**Bacillus subtilis iolC 5-dehydro-2-deoxygluconokinase [P42414]**

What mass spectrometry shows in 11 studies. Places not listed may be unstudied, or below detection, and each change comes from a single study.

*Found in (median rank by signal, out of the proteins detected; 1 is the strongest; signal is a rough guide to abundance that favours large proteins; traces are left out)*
* cultured cells	rank 760 of 1700 (5 studies, 140 to 1100)
* spores	rank 890 of 1500 (2 studies, 750 to 1000)
* spores and germinating cells	rank 1000 of 1500 (1 study)
* pellicle biofilm	rank 1500 of 2500 (1 study)

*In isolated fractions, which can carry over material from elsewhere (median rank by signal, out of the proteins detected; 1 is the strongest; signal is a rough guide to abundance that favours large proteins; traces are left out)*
* cultured cells, cytosol	rank 77 of 800 (1 study)

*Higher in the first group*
* Bacillus subtilis 168 cells grown in LB; transition phase vs late exponential phase, wild type: 1.9x (n=4)

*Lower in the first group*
* Bacillus subtilis PY79 cells with stop codons in rsbRA and rsbS and deletion of other stressosome components; 3% ethanol (60 min) vs untreated, in rsbRA/rsbS stop-codon strain: 1.5x (n=3)
* pellicle biofilm of Bacillus subtilis NCIB 3610; 20 h vs 8 h of biofilm growth: 2.9x (n=3)
* pellicle biofilm of Bacillus subtilis NCIB 3610; 32 h vs 8 h of biofilm growth: 2.1x (n=3)